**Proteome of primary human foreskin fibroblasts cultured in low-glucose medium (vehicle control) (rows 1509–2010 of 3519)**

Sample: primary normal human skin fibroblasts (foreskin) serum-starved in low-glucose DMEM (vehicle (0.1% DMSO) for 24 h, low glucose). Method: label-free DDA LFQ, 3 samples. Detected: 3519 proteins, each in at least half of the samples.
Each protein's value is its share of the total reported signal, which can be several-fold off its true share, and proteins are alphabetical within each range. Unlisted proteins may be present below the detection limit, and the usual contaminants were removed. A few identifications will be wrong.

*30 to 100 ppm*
• ABCC1, Multidrug resistance-associated protein 1
• ABCF2, ATP-binding cassette sub-family F member 2
• ABCF3, ATP-binding cassette sub-family F member 3
• ACAD9, Complex I assembly factor ACAD9, mitochondrial
• ACADM, Medium-chain specific acyl-CoA dehydrogenase, mitochondrial
• ACBD3, Golgi resident protein GCP60
• ACOX1, Peroxisomal acyl-coenzyme A oxidase 1
• ACOX3, Peroxisomal acyl-coenzyme A oxidase 3
• ACP1, Low molecular weight phosphotyrosine protein phosphatase
• ACP2, Lysosomal acid phosphatase
• ACSL1, Long-chain-fatty-acid--CoA ligase 1
• ACTR10, Actin-related protein 10
• ADGRE5, Adhesion G protein-coupled receptor E5
• ADPGK, ADP-dependent glucokinase
• ADRM1, Proteasomal ubiquitin receptor ADRM1
• ADSL, Adenylosuccinate lyase
• AGK, Acylglycerol kinase, mitochondrial
• AGPS, Alkyldihydroxyacetonephosphate synthase, peroxisomal
• AKR1C3, Aldo-keto reductase family 1 member C3
• AKT1, RAC-alpha serine/threonine-protein kinase
• ALAD, Delta-aminolevulinic acid dehydratase
• ALDH6A1, Methylmalonate-semialdehyde/malonate-semialdehyde dehydrogenase [acylating], mitochondrial
• ANKFY1, Rabankyrin-5
• ANKRD13A, Ankyrin repeat domain-containing protein 13A
• ANO10, Anoctamin-10
• ANO6, Anoctamin-6
• AP2S1, AP-2 complex subunit sigma
• APPL1, DCC-interacting protein 13-alpha
• ARFGAP3, ADP-ribosylation factor GTPase-activating protein 3
• ARFIP1, Arfaptin-1
• ARHGAP17, Rho GTPase-activating protein 17
• ARHGEF2, Rho guanine nucleotide exchange factor 2
• ARL8A, ADP-ribosylation factor-like protein 8A
• ARMCX3, Armadillo repeat-containing X-linked protein 3
• ARPC5L, Actin-related protein 2/3 complex subunit 5-like protein
• ARSA, Arylsulfatase A
• ASAH1, Acid ceramidase
• ASCC3, Activating signal cointegrator 1 complex subunit 3
• ASL, Argininosuccinate lyase
• ASNS, Asparagine synthetase [glutamine-hydrolyzing]
• ATG3, Ubiquitin-like-conjugating enzyme ATG3
• ATG7, Ubiquitin-like modifier-activating enzyme ATG7
• ATOX1, Copper transport protein ATOX1
• ATP6V1E1, V-type proton ATPase subunit E 1
• ATP6V1G1, V-type proton ATPase subunit G 1
• ATP6V1H, V-type proton ATPase subunit H
• ATXN2L, Ataxin-2-like protein
• BLMH, Bleomycin hydrolase
• BOLA2, BolA-like protein 2
• BPNT1, 3'(2'),5'-bisphosphate nucleotidase 1
• BRIX1, Ribosome biogenesis protein BRX1 homolog
• BTF3L4, Transcription factor BTF3 homolog 4
• CARM1, Histone-arginine methyltransferase CARM1
• CASP3, Caspase-3
• CBX5, Chromobox protein homolog 5
• CCAR1, Cell division cycle and apoptosis regulator protein 1
• CCDC124, Coiled-coil domain-containing protein 124
• CCDC6, Coiled-coil domain-containing protein 6
• CCN2, CCN family member 2
• CD47, Leukocyte surface antigen CD47
• CD9, CD9 antigen
• CDC42BPB, Serine/threonine-protein kinase MRCK beta
• CDK5RAP3, CDK5 regulatory subunit-associated protein 3
• CDK6, Cyclin-dependent kinase 6
• CEP170, Centrosomal protein of 170 kDa
• CERCAM, Inactive glycosyltransferase 25 family member 3
• CERS2, Ceramide synthase 2
• CHD4, Chromodomain-helicase-DNA-binding protein 4
• CHMP4B, Charged multivesicular body protein 4b
• CHORDC1, Cysteine and histidine-rich domain-containing protein 1
• CIRBP, Cold-inducible RNA-binding protein
• CLINT1, Clathrin interactor 1
• CLIP2, CAP-Gly domain-containing linker protein 2
• CLPTM1, Putative lipid scramblase CLPTM1
• CNPY4, Protein canopy homolog 4
• COMMD9, COMM domain-containing protein 9
• COPS8, COP9 signalosome complex subunit 8
• COPZ1, Coatomer subunit zeta-1
• CPD, Carboxypeptidase D
• CPOX, Oxygen-dependent coproporphyrinogen-III oxidase, mitochondrial
• CPQ, Carboxypeptidase Q
• CPSF7, Cleavage and polyadenylation specificity factor subunit 7
• CRIP2, Cysteine-rich protein 2
• CRKL, Crk-like protein
• CSK, Tyrosine-protein kinase CSK
• CSNK2A2, Casein kinase II subunit alpha'
• CSNK2B, Casein kinase II subunit beta
• CSRP2, Cysteine and glycine-rich protein 2
• CUL1, Cullin-1
• CUL2, Cullin-2
• CUL3, Cullin-3
• CUL5, Cullin-5
• CYB5R2, NADH-cytochrome b5 reductase 2
• CYBRD1, Plasma membrane ascorbate-dependent reductase CYBRD1
• CYC1, Cytochrome c1, heme protein, mitochondrial
• CYRIB, CYFIP-related Rac1 interactor B
• CZIB, CXXC motif containing zinc binding protein
• DCTD, Deoxycytidylate deaminase
• DCTN4, Dynactin subunit 4
• DCUN1D5, DCN1-like protein 5
• DDX21, Nucleolar RNA helicase 2
• DDX39A, ATP-dependent RNA helicase DDX39A
• DDX42, ATP-dependent RNA helicase DDX42
• DENR, Density-regulated protein
• DERA, Deoxyribose-phosphate aldolase
• DHCR7, 7-dehydrocholesterol reductase
• DHRS7, Dehydrogenase/reductase SDR family member 7
• DHX29, ATP-dependent RNA helicase DHX29
• DIS3, Exosome complex exonuclease RRP44
• DNAJB1, DnaJ homolog subfamily B member 1
• DNAJC3, DnaJ homolog subfamily C member 3
• DNAJC8, DnaJ homolog subfamily C member 8
• DNMT1, DNA (cytosine-5)-methyltransferase 1
• DNPEP, Aspartyl aminopeptidase
• DNPH1, 5-hydroxymethyl-dUMP N-hydrolase
• DOCK10, Dedicator of cytokinesis protein 10
• DOCK6, Dedicator of cytokinesis protein 6
• DPM1, Dolichol-phosphate mannosyltransferase subunit 1
• DRG1, Developmentally-regulated GTP-binding protein 1
• EDF1, Endothelial differentiation-related factor 1
• EEF1E1, Eukaryotic translation elongation factor 1 epsilon-1
• EIF1AY, Eukaryotic translation initiation factor 1A, Y-chromosomal
• EIF2B1, Translation initiation factor eIF2B subunit alpha
• EIF2B2, Translation initiation factor eIF2B subunit beta
• EIF2B5, Translation initiation factor eIF2B subunit epsilon
• EIF3J, Eukaryotic translation initiation factor 3 subunit J
• ENO2, Gamma-enolase
• ENPP1, Ectonucleotide pyrophosphatase/phosphodiesterase family member 1
• EPB41L3, Band 4.1-like protein 3
• EPHA2, Ephrin type-A receptor 2
• EPN1, Epsin-1
• EPS15, Epidermal growth factor receptor substrate 15
• EPS15L1, Epidermal growth factor receptor substrate 15-like 1
• EPS8, Epidermal growth factor receptor kinase substrate 8
• ERBIN, Erbin
• ERC1, ELKS/Rab6-interacting/CAST family member 1
• EXOC2, Exocyst complex component 2
• EXOC3, Exocyst complex component 3
• EXOC4, Exocyst complex component 4
• EXOC7, Exocyst complex component 7
• FABP3, Fatty acid-binding protein, heart
• FAM98A, Protein FAM98A
• FAM98B, Protein FAM98B
• FDFT1, Squalene synthase
• FDXR, NADPH:adrenodoxin oxidoreductase, mitochondrial
• FGF2, Fibroblast growth factor 2
• FIS1, Mitochondrial fission 1 protein
• FKBP11, Peptidyl-prolyl cis-trans isomerase FKBP11
• FLOT2, Flotillin-2
• FNDC3A, Fibronectin type-III domain-containing protein 3A
• FNDC3B, Fibronectin type III domain-containing protein 3B
• FNTA, Protein farnesyltransferase/geranylgeranyltransferase type-1 subunit alpha
• FTO, Alpha-ketoglutarate-dependent dioxygenase FTO
• G3BP2, Ras GTPase-activating protein-binding protein 2
• GAA, Lysosomal alpha-glucosidase
• GALK1, Galactokinase
• GLIPR2, Golgi-associated plant pathogenesis-related protein 1
• GLRX, Glutaredoxin-1
• GLTP, Glycolipid transfer protein
• GLUL, Glutamine synthetase
• GNA13, Guanine nucleotide-binding protein subunit alpha-13
• GNAI3, Guanine nucleotide-binding protein G(i) subunit alpha-3
• GNL1, Guanine nucleotide-binding protein-like 1
• GNPDA2, Glucosamine-6-phosphate deaminase 2
• GNPNAT1, Glucosamine 6-phosphate N-acetyltransferase
• GOLGB1, Golgin subfamily B member 1
• GOLIM4, Golgi integral membrane protein 4
• GOLPH3, Golgi phosphoprotein 3
• GOLT1B, Vesicle transport protein GOT1B
• GOPC, Golgi-associated PDZ and coiled-coil motif-containing protein
• GPX7, Glutathione peroxidase 7
• GRB2, Growth factor receptor-bound protein 2
• GSPT2, Eukaryotic peptide chain release factor GTP-binding subunit ERF3B
• H1-0, Histone H1.0
• HBS1L, HBS1-like protein
• HDGFL2, Hepatoma-derived growth factor-related protein 2
• HEBP2, Heme-binding protein 2
• HEXA, Beta-hexosaminidase subunit alpha
• HIBCH, 3-hydroxyisobutyryl-CoA hydrolase, mitochondrial
• HINT2, Adenosine 5'-monophosphoramidase HINT2
• HMGB3, High mobility group protein B3
• HMGN2, Non-histone chromosomal protein HMG-17
• HMOX1, Heme oxygenase 1
• HMOX2, Heme oxygenase 2
• HNRNPLL, Heterogeneous nuclear ribonucleoprotein L-like
• HOOK3, Protein Hook homolog 3
• HPCAL1, Hippocalcin-like protein 1
• HSD17B11, Estradiol 17-beta-dehydrogenase 11
• HSDL2, Hydroxysteroid dehydrogenase-like protein 2
• HSPB7, Heat shock protein beta-7
• HSPBP1, Hsp70-binding protein 1
• IDE, Insulin-degrading enzyme
• IDH3B, Isocitrate dehydrogenase [NAD] subunit beta, mitochondrial
• IER3IP1, Immediate early response 3-interacting protein 1
• IGF2, Insulin-like growth factor 2
• IGF2BP3, Insulin-like growth factor 2 mRNA-binding protein 3
• IGFBP3, Insulin-like growth factor-binding protein 3
• IGFBP7, Insulin-like growth factor-binding protein 7
• IMPA1, Inositol monophosphatase 1
• INA, Alpha-internexin
• ISG15, Ubiquitin-like protein ISG15
• ISLR, Immunoglobulin superfamily containing leucine-rich repeat protein
• ITGB5, Integrin beta-5
• ITPR3, Inositol 1,4,5-trisphosphate-gated calcium channel ITPR3
• JAK1, Tyrosine-protein kinase JAK1
• JPT2, Jupiter microtubule associated homolog 2
• KCTD12, BTB/POZ domain-containing protein KCTD12
• KDSR, 3-ketodihydrosphingosine reductase
• KIF23, Kinesin-like protein KIF23
• KPNA2, Importin subunit alpha-1
• KPNA3, Importin subunit alpha-4
• LANCL1, Glutathione S-transferase LANCL1
• LEMD2, LEM domain-containing protein 2
• LGMN, Legumain
• LNPK, Endoplasmic reticulum junction formation protein lunapark
• LPXN, Leupaxin
• LRRC40, Leucine-rich repeat-containing protein 40
• LSM2, U6 snRNA-associated Sm-like protein LSm2
• LSM3, U6 snRNA-associated Sm-like protein LSm3
• LSM4, U6 snRNA-associated Sm-like protein LSm4
• LUM, Lumican
• LYPLA1, Acyl-protein thioesterase 1
• LYPLA2, Acyl-protein thioesterase 2
• MAGED2, Melanoma-associated antigen D2
• MAN2B1, Lysosomal alpha-mannosidase
• MAP1S, Microtubule-associated protein 1S
• MAP2K1, Dual specificity mitogen-activated protein kinase kinase 1
• MAPK14, Mitogen-activated protein kinase 14
• MAVS, Mitochondrial antiviral-signaling protein
• MCRIP1, Mapk-regulated corepressor-interacting protein 1
• MCU, Calcium uniporter protein, mitochondrial
• MEMO1, Protein MEMO1
• METAP2, Methionine aminopeptidase 2
• MFSD10, Major facilitator superfamily domain-containing protein 10
• MGLL, Monoglyceride lipase
• MICAL1, [F-actin]-monooxygenase MICAL1
• MME, Neprilysin
• MMP14, Matrix metalloproteinase-14
• MOB1A, MOB kinase activator 1A
• MOXD1, DBH-like monooxygenase protein 1
• MPDU1, Mannose-P-dolichol utilization defect 1 protein
• MPZL1, Myelin protein zero-like protein 1
• MRPS27, Small ribosomal subunit protein mS27
• MRPS31, Small ribosomal subunit protein mS31
• MRTO4, mRNA turnover protein 4 homolog
• MSH2, DNA mismatch repair protein Msh2
• MTCH1, Mitochondrial carrier homolog 1
• MTREX, Exosome RNA helicase MTR4
• MXRA8, Matrix remodeling-associated protein 8
• MYBBP1A, Myb-binding protein 1A
• MYO5A, Unconventional myosin-Va
• MYO6, Unconventional myosin-VI
• MYO9B, Unconventional myosin-IXb
• NAA10/NAA11, N-alpha-acetyltransferase 10
• NAA50, N-alpha-acetyltransferase 50
• NAE1, NEDD8-activating enzyme E1 regulatory subunit
• NAGA, Alpha-N-acetylgalactosaminidase
• NAT10, RNA cytidine acetyltransferase
• NAXE, NAD(P)H-hydrate epimerase
• NCAPD2, Condensin complex subunit 1
• NCSTN, Nicastrin
• NDUFA10, NADH dehydrogenase [ubiquinone] 1 alpha subcomplex subunit 10, mitochondrial
• NDUFA13, NADH dehydrogenase [ubiquinone] 1 alpha subcomplex subunit 13
• NDUFA5, NADH dehydrogenase [ubiquinone] 1 alpha subcomplex subunit 5
• NDUFAB1, Acyl carrier protein, mitochondrial
• NDUFAF2, NADH dehydrogenase [ubiquinone] 1 alpha subcomplex assembly factor 2
• NDUFB10, NADH dehydrogenase [ubiquinone] 1 beta subcomplex subunit 10
• NDUFB9, NADH dehydrogenase [ubiquinone] 1 beta subcomplex subunit 9
• NENF, Neudesin
• NHERF2, Na(+)/H(+) exchange regulatory cofactor NHE-RF2
• NIBAN1, Protein Niban 1
• NIPSNAP1, Protein NipSnap homolog 1
• NIPSNAP3A, Protein NipSnap homolog 3A
• NIT2, Omega-amidase NIT2
• NLN, Neurolysin, mitochondrial
• NOTCH2, Neurogenic locus notch homolog protein 2
• NPC2, NPC intracellular cholesterol transporter 2
• NRBP1, Nuclear receptor-binding protein
• NSDHL, Sterol-4-alpha-carboxylate 3-dehydrogenase, decarboxylating
• NT5C2, Cytosolic purine 5'-nucleotidase
• NUDCD1, NudC domain-containing protein 1
• NUP107, Nuclear pore complex protein Nup107
• NUP214, Nuclear pore complex protein Nup214
• NUP85, Nuclear pore complex protein Nup85
• NUP98, Nuclear pore complex protein Nup98-Nup96
• OPTN, Optineurin
• OSBPL8, Oxysterol-binding protein-related protein 8
• OSTF1, Osteoclast-stimulating factor 1
• P3H4, Endoplasmic reticulum protein SC65
• PACS1, Phosphofurin acidic cluster sorting protein 1
• PAFAH1B3, Platelet-activating factor acetylhydrolase IB subunit alpha1
• PAWR, PRKC apoptosis WT1 regulator protein
• PBDC1, Protein PBDC1
• PCNP, PEST proteolytic signal-containing nuclear protein
• PDCD10, Programmed cell death protein 10
• PDE5A, cGMP-specific 3',5'-cyclic phosphodiesterase
• PDGFRA, Platelet-derived growth factor receptor alpha
• PELP1, Proline-, glutamic acid- and leucine-rich protein 1
• PEX11B, Peroxisomal membrane protein 11B
• PEX14, Peroxisomal membrane protein PEX14
• PFDN1, Prefoldin subunit 1
• PFDN6, Prefoldin subunit 6
• PGM5, Phosphoglucomutase-like protein 5
• PHLDB1, Pleckstrin homology-like domain family B member 1
• PIN1, Peptidyl-prolyl cis-trans isomerase NIMA-interacting 1
• PITPNA, Phosphatidylinositol transfer protein alpha isoform
• PLCD1, 1-phosphatidylinositol 4,5-bisphosphate phosphodiesterase delta-1
• PLPBP, Pyridoxal phosphate homeostasis protein
• PML, Protein PML
• PMPCA, Mitochondrial-processing peptidase subunit alpha
• PMPCB, Mitochondrial-processing peptidase subunit beta
• PMVK, Phosphomevalonate kinase
• PNN, Pinin
• PNPLA6, Patatin-like phospholipase domain-containing protein 6
• POFUT1, GDP-fucose protein O-fucosyltransferase 1
• POFUT2, GDP-fucose protein O-fucosyltransferase 2
• POLDIP3, Polymerase delta-interacting protein 3
• POLR1C, DNA-directed RNA polymerases I and III subunit RPAC1
• POLR2B, DNA-directed RNA polymerase II subunit RPB2
• POLR2H, DNA-directed RNA polymerases I, II, and III subunit RPABC3
• PPA2, Inorganic pyrophosphatase 2, mitochondrial
• PPIC, Peptidyl-prolyl cis-trans isomerase C
• PPIL1, Peptidyl-prolyl cis-trans isomerase-like 1
• PPM1G, Protein phosphatase 1G
• PPP1R18, Phostensin
• PPP5C, Serine/threonine-protein phosphatase 5
• PPP6C, Serine/threonine-protein phosphatase 6 catalytic subunit
• PPT1, Palmitoyl-protein thioesterase 1
• PRCP, Lysosomal Pro-X carboxypeptidase
• PRKAA1, 5'-AMP-activated protein kinase catalytic subunit alpha-1
• PRKAG1, 5'-AMP-activated protein kinase subunit gamma-1
• PRKCA, Protein kinase C alpha type
• PRKRA, Interferon-inducible double-stranded RNA-dependent protein kinase activator A
• PRNP, Major prion protein
• PRPF31, U4/U6 small nuclear ribonucleoprotein Prp31
• PRPF4, U4/U6 small nuclear ribonucleoprotein Prp4
• PRPF40A, Pre-mRNA-processing factor 40 homolog A
• PRPSAP1, Phosphoribosyl pyrophosphate synthase-associated protein 1
• PRRC2C, Protein PRRC2C
• PSIP1, PC4 and SFRS1-interacting protein
• PSMB8, Proteasome subunit beta type-8
• PSME3, Proteasome activator complex subunit 3
• PSMG1, Proteasome assembly chaperone 1
• PSPH, Phosphoserine phosphatase
• PTP4A2, Protein tyrosine phosphatase type IVA 2
• PTPN1, Tyrosine-protein phosphatase non-receptor type 1
• PTPN23, Tyrosine-protein phosphatase non-receptor type 23
• PTPRS, Receptor-type tyrosine-protein phosphatase S
• PTRH2, Peptidyl-tRNA hydrolase 2, mitochondrial
• PURA, Transcriptional activator protein Pur-alpha
• PYCR2, Pyrroline-5-carboxylate reductase 2
• QKI, KH domain-containing RNA-binding protein QKI
• QSOX1, Sulfhydryl oxidase 1
• RAB13, Ras-related protein Rab-13
• RAB23, Ras-related protein Rab-23
• RAB32, Ras-related protein Rab-32
• RAB3GAP1, Rab3 GTPase-activating protein catalytic subunit
• RAB5B, Ras-related protein Rab-5B
• RALA, Ras-related protein Ral-A
• RANBP3, Ran-binding protein 3
• RAP2B, Ras-related protein Rap-2b
• RASA1, Ras GTPase-activating protein 1
• RBM12, RNA-binding protein 12
• RBM4/RBM4B, RNA-binding protein 4
• RBM8A, RNA-binding protein 8A
• RCC2, Protein RCC2
• RCN2, Reticulocalbin-2
• RDH11, Retinol dehydrogenase 11
• RELA, Transcription factor p65
• RER1, Protein RER1
• RETSAT, All-trans-retinol 13,14-reductase
• RHEB, GTP-binding protein Rheb
• RMDN1, Regulator of microtubule dynamics protein 1
• RNF213, E3 ubiquitin-protein ligase RNF213
• RPA1, Replication protein A 70 kDa DNA-binding subunit
• RPL36AL/RPL36A, Ribosomal protein eL42-like
• RPRD1B, Regulation of nuclear pre-mRNA domain-containing protein 1B
• RPS27L, Ribosomal protein eS27-like
• RPS4Y1, Small ribosomal subunit protein eS4, Y isoform 1
• RRAS2, Ras-related protein R-Ras2
• RRP12, RRP12-like protein
• RSL1D1, Ribosomal L1 domain-containing protein 1
• RUFY1, RUN and FYVE domain-containing protein 1
• SAMM50, Sorting and assembly machinery component 50 homolog
• SART1, U4/U6.U5 tri-snRNP-associated protein 1
• SART3, Spliceosome associated factor 3, U4/U6 recycling protein
• SCAMP3, Secretory carrier-associated membrane protein 3
• SCCPDH, Saccharopine dehydrogenase-like oxidoreductase
• SCYL1, N-terminal kinase-like protein
• SEC24B, Protein transport protein Sec24B
• SEPTIN10, Septin-10
• SERPINB8, Serpin B8
• SF3B6, Splicing factor 3B subunit 6
• SGTA, Small glutamine-rich tetratricopeptide repeat-containing protein alpha
• SH3GLB1, Endophilin-B1
• SH3KBP1, SH3 domain-containing kinase-binding protein 1
• SHC1, SHC-transforming protein 1
• SKIC2, Superkiller complex protein 2
• SKIC3, Superkiller complex protein 3
• SLC12A2, Solute carrier family 12 member 2
• SLC25A12, Electrogenic aspartate/glutamate antiporter SLC25A12, mitochondrial
• SLC7A5, Large neutral amino acids transporter small subunit 1
• SLFN5, Schlafen family member 5
• SLIT3, Slit homolog 3 protein
• SLK, STE20-like serine/threonine-protein kinase
• SMARCA2, SWI/SNF-related matrix-associated actin-dependent regulator of chromatin subfamily A member 2
• SMARCA5, SWI/SNF-related matrix-associated actin-dependent regulator of chromatin subfamily A member 5
• SMARCC2, SWI/SNF complex subunit SMARCC2
• SMC2, Structural maintenance of chromosomes protein 2
• SMC4, Structural maintenance of chromosomes protein 4
• SMCHD1, Structural maintenance of chromosomes flexible hinge domain-containing protein 1
• SMS, Spermine synthase
• SMU1, WD40 repeat-containing protein SMU1
• SNAP23, Synaptosomal-associated protein 23
• SNRNP40, U5 small nuclear ribonucleoprotein 40 kDa protein
• SNRPC, U1 small nuclear ribonucleoprotein C
• SNX12, Sorting nexin-12
• SNX18, Sorting nexin-18
• SNX5, Sorting nexin-5
• SON, Protein SON
• SORBS3, Vinexin
• SORD, Sorbitol dehydrogenase
• SPAG9, C-Jun-amino-terminal kinase-interacting protein 4
• SPATS2L, SPATS2-like protein
• SPCS1, Signal peptidase complex subunit 1
• SPTLC2, Serine palmitoyltransferase 2
• SRRM1, Serine/arginine repetitive matrix protein 1
• SRSF10, Serine/arginine-rich splicing factor 10
• SRSF11, Serine/arginine-rich splicing factor 11
• SRSF5, Serine/arginine-rich splicing factor 5
• SRSF9, Serine/arginine-rich splicing factor 9
• STAMBP, STAM-binding protein
• STK24, Serine/threonine-protein kinase 24
• STX12, Syntaxin-12
• STX4, Syntaxin-4
• STX7, Syntaxin-7
• STXBP1, Syntaxin-binding protein 1
• SUMF2, Inactive C-alpha-formylglycine-generating enzyme 2
• SUMO1, Small ubiquitin-related modifier 1
• SYNE3, Nesprin-3
• TAP1, Antigen peptide transporter 1
• TAPBP, Tapasin
• TAX1BP3, Tax1-binding protein 3
• TBC1D5, TBC1 domain family member 5
• TBCB, Tubulin-folding cofactor B
• TCEA1, Transcription elongation factor A protein 1
• TCEAL3/TCEAL5/TCEAL6, Transcription elongation factor A protein-like 3
• TCERG1, Transcription elongation regulator 1
• TCIRG1, V-type proton ATPase 116 kDa subunit a 3
• TIMM50, Mitochondrial import inner membrane translocase subunit TIM50
• TIPRL, TIP41-like protein
• TMED2, Transmembrane emp24 domain-containing protein 2
• TMED4, Transmembrane emp24 domain-containing protein 4
• TMEM165, Putative divalent cation/proton antiporter TMEM165
• TMEM167A, Protein kish-A
• TMEM214, Transmembrane protein 214
• TMX2, Thioredoxin-related transmembrane protein 2
• TMX4, Thioredoxin-related transmembrane protein 4
• TNFAIP8, Tumor necrosis factor alpha-induced protein 8
• TNPO2, Transportin-2
• TNPO3, Transportin-3
• TOM1, Target of Myb1 membrane trafficking protein
• TOMM22, Mitochondrial import receptor subunit TOM22 homolog
• TOMM34, Mitochondrial import receptor subunit TOM34
• TOMM40, Mitochondrial import receptor subunit TOM40 homolog
• TRIP13, Pachytene checkpoint protein 2 homolog
• TRMT112, Multifunctional methyltransferase subunit TRM112-like protein
• TSG101, Tumor susceptibility gene 101 protein
• TSNAX, Translin-associated protein X
• TTC1, Tetratricopeptide repeat protein 1
• TUBG1/TUBG2, Tubulin gamma-1 chain
• U2SURP, U2 snRNP-associated SURP motif-containing protein
• UBA3, NEDD8-activating enzyme E1 catalytic subunit
• UBA5, Ubiquitin-like modifier-activating enzyme 5
• UBE2M, NEDD8-conjugating enzyme Ubc12
• UBE2Z, Ubiquitin-conjugating enzyme E2 Z
• UBLCP1, Ubiquitin-like domain-containing CTD phosphatase 1
• UBTF, Nucleolar transcription factor 1
• UBXN4, UBX domain-containing protein 4
• UCHL5, Ubiquitin carboxyl-terminal hydrolase isozyme L5
• UFC1, Ubiquitin-fold modifier-conjugating enzyme 1
• UFD1, Ubiquitin recognition factor in ER-associated degradation protein 1
• UMPS, Uridine 5'-monophosphate synthase
• UQCR10, Cytochrome b-c1 complex subunit 9
• UQCRB, Cytochrome b-c1 complex subunit 7
• UQCRFS1/UQCRFS1P1, Cytochrome b-c1 complex subunit Rieske, mitochondrial
• USP39, Ubiquitin carboxyl-terminal hydrolase 39
• VAPB, Vesicle-associated membrane protein-associated protein B/C
• VBP1, Prefoldin subunit 3
• VCAN, Versican core protein
• VPS35L, VPS35 endosomal protein-sorting factor-like
• VPS45, Vacuolar protein sorting-associated protein 45
• WASHC4, WASH complex subunit 4
• WDFY1, WD repeat and FYVE domain-containing protein 1
• WDR6, tRNA (34-2'-O)-methyltransferase regulator WDR6
• WDR77, Methylosome protein WDR77
• WFS1, Wolframin
• XRN2, 5'-3' exoribonuclease 2
• YAP1, Transcriptional coactivator YAP1
• YTHDF3, YTH domain-containing family protein 3
• ZC3HAV1, Zinc finger CCCH-type antiviral protein 1
• ZNF207, BUB3-interacting and GLEBS motif-containing protein ZNF207